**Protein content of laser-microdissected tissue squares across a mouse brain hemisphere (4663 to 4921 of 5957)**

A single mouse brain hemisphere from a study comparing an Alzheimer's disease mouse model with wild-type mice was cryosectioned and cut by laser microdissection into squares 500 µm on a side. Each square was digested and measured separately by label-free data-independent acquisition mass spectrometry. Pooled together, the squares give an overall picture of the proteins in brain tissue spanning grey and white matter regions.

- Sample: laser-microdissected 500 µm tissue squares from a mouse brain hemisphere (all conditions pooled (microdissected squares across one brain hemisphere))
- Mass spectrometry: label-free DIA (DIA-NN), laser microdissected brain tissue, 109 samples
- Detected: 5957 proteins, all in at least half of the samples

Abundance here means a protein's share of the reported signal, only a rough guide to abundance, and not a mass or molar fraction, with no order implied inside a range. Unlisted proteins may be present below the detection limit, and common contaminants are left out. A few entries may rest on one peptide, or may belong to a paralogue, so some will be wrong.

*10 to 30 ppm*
gene	protein_id
4931406C07Rik	A0A1L1SSF8
Abca3	Q8R420
Adgrg1	Q8K209
Adnp	Q9Z103
Ado	Q6PDY2
Agps	Q8C0I1
Ahdc1	Q6PAL7
Ahsa2	Q8N9S3
Aim2	Q91VJ1
Akap8l	Q9R0L7
Akt2	Q60823
Alg5	Q9DB25
Anapc4	Q91W96
Arc	Q9WV31
Arhgap31	A6X8Z5
Arhgef10l	A2AWP8
Arhgef40	Q3UPH7
Arih1	Q9Z1K5
Ascc3	E9PZJ8
Atp11a	P98197
Atp11b	Q6DFW5
Atp6v0c	P63082
Bag2	Q91YN9
Bbs9	Q811G0
Bicd2	Q921C5
Bloc1s1	O55102
Bmpr2	O35607
C2cd2	E9Q3C1
Ca10	P61215
Cald1	E9QA15
Cbx1	P83917
Ccdc85c	E9Q6B2
Cd44	P15379
Cdc26	Q99JP4
Cdh8	P97291
Cdh9	P70407
Champ1	Q8K327
Chrna4	O70174
Clip4	Q8CI96
Cmtm5	Q9D6G9
Cnnm4	Q69ZF7
Cog3	E9QL65
Col6a1	Q04857
Cox15	Q8BJ03
Cptp	Q8BS40
Crybb1	Q9WVJ5
Cxadr	P97792
Cyb5d2	Q5SSH8
Cyb5r4	Q3TDX8
Cyp4f3/Cyp4f14	Q99N16
Dapk1	Q80YE7
Dcaf5	Q80T85
Dchs1	E9PVD3
Dcun1d2	Q8BZJ7
Ddn	Q80TS7
Ddx18	Q8K363
Dennd4a	E9Q8V6
Dido1	Q8C9B9
Dnajb14	Q149L6
Dnajc24	Q91ZF0
Dner	Q8JZM4
Drap1	Q9D6N5
Dusp12	Q9D0T2
Dzank1	Q8C008
Echdc2	Q3TLP5
Efhd1	Q9D4J1
Eif2b1	Q99LC8
Elapor2	Q3UZV7
Erap1	Q9EQH2
Exd2	Q8VEG4
Fam171a1	A2ATK9
Faxc	Q3UMF9
Fbxl4	Q8BH70
Fbxo7	Q3U7U3
Fermt3	Q8K1B8
Fgd4	Q91ZT5
Gabrb1	P50571
Galns	Q571E4
Gbp2	Q9Z0E6
Gcc1	Q9D4H2
Gdpd5	Q640M6
Gfra2	O08842
Ggct	Q9D7X8
Ggps1	Q9WTN0
Glt1d1	A4FUP9
Gm56451	A0A338P6I9
Gpaa1	Q9WTK3
Gtf2a1	Q99PM3
Gtf2b	P62915
Gtf2f2	Q8R0A0
Gtf3c3	Q3TMP1
Gyg1	Q9R062
Hhatl	Q9D1G3
Hlcs	Q920N2
Ik	Q9Z1M8
Il6st	Q00560
Ints11	Q9CWS4
Iscu	Q9D7P6
Jpt1	P97825
Kank4	Q6P9J5
Kazn	Q69ZS8
Kbtbd3	Q8BHI4
Klhl3	E0CZ16
Larp7	Q05CL8
Limk1	P53668
Limk2	O54785
Lrrc1	Q80VQ1
Lrrc4	Q99PH1
Lrrc58	Q3UGP9
Lrtm2	Q8BGX3
Lurap1	Q9D6I9
Mcee	Q9D1I5
Mcrip1	Q3UGS4
Med30	Q9CQI9
Megf9	Q8BH27
Mgat5	Q8R4G6
Micall1	Q8BGT6
Mindy3	Q9CV28
Mlst8	Q9DCJ1
Mrgbp	Q9DAT2
Mrpl10	Q3TBW2
Mta2	Q9R190
Mvb12b	Q6KAU4
Myd88	P22366
Myrip	Q8K3I4
Naa30	Q8CES0
Nacad	Q5SWP3
Nacc1	Q7TSZ8
Nars2	Q8BGV0
Nat14	Q8BVG8
Ndufaf1	Q9CWX2
Ndufaf5	A2APY7
Nfib	P97863
Nfix	P70257
Nhsl2	B1AXH1
Niban1	Q3UW53
Nlrc3	Q5DU56
Nmnat3	Q99JR6
Npdc1	Q64322
Npr2	Q6VVW5
Nqo1	Q64669
Nrp1	P97333
Nudcd2	Q9CQ48
Nudt4	Q8R2U6
Nudt9	Q8BVU5
Otulin	Q3UCV8
Panx1	Q9JIP4
Papss2	O88428
Paqr4	Q9JJE4
Pbrm1	Q8BSQ9
Pdcl	Q9DBX2
Pdyn	O35417
Penk	P22005
Phax	Q9JJT9
Phf14	Q9D4H9
Phkg2	Q9DB30
Pigg	D3Z3Y1
Pigt	Q8BXQ2
Pigw	Q8C398
Pla2g15	Q8VEB4
Pla2g7	Q60963
Podxl	Q9R0M4
Ppp1r10	Q80W00
Ppp1r12c	Q3UMT1
Ppp1r1a	Q9ERT9
Prom1	O54990
Prpf40b	Q80W14
Ptcd1	Q8C2E4
Ptp4a2	O70274
Ptpdc1	Q6NZK8
Ptpn2	Q06180
Ptpn6	P29351
Ptpru	B1AUH1
Pycard	Q9EPB4
Rab30	Q923S9
Rapgef6	B2RUJ6
Rasgrp1	Q9Z1S3
Rbm22	Q8BHS3
Rbm26	Q6NZN0
Rc3h2	P0C090
Rela	Q04207
Rem2	Q8VEL9
Rfk	Q8CFV9
Rhbdd2	Q8VEK2
Rint1	Q8BZ36
Rnf121	Q8R1Z9
Rnf20	Q5DTM8
Rnf40	Q3U319
Robo1	O89026
Rtn4rl2	Q7M6Z0
Rwdd2a	Q9D9S3
S100a6	P14069
Safb2	Q80YR5
Scaf8	Q6DID3
Scn3b	Q8BHK2
Scpep1	Q920A5
Scrn2	Q8VCA8
Sec31b	Q3TZ89
Shisa6	Q3UH99
Shoc2	O88520
Shtn1	Q8K2Q9
Sigmar1	O55242
Slc12a4	Q9JIS8
Slc14a1	Q8VHL0
Slc22a23	Q3UHH2
Slc24a4	Q8CGQ8
Slc25a35	Q5SWT3
Slc29a1	Q9JIM1
Slc35g2	D3YVE8
Slit1	Q80TR4
Smarcd1	Q61466
Smg5	Q6ZPY2
Smyd3	Q9CWR2
Snrnp40	Q6PE01
Snx13	Q6PHS6
Spart	Q8R1X6
Spast	Q9QYY8
Spata2	Q8K004
Spryd7	Q3TFQ1
Sptlc2	P97363
Srpra	Q9DBG7
Srrm2	Q8BTI8
Stim2	P83093
Sun1	Q9D666
Surf6	P70279
Susd2	Q9DBX3
Sympk	Q80X82
Synm	Q70IV5
Tax1bp1	Q3UKC1
Tbc1d4	Q8BYJ6
TCAIM	Q66JZ4
Tdrp	Q8C5P7
Telo2	Q9DC40
Tenm3	Q9WTS6
Tgfb1i1	Q62219
Tgm2	P21981
Thoc3	Q8VE80
Tmem121b	Q99MX7
Tmem260	Q8BMD6
Tor1aip2	Q9ER81
Tp53bp2	Q8CG79
Tpte	A0A1B0GSB8
Trex1	Q91XB0
Tsen34	Q8BMZ5
Ttbk2	Q3UVR3
Ube2h	P62257
Unc13c	Q8K0T7
Uprt	B1AVZ0
Usp34	Q6ZQ93
Uvrag	Q8K245
Vars2	Q3U2A8
Vav3	Q9R0C8
Wars2	Q9CYK1
Wbp11	Q923D5
Wdr20	Q9D5R2
Wdr70	Q3TWF6
Xrcc6	P23475
Yrdc	Q3U5F4
Zfpl1	Q9DB43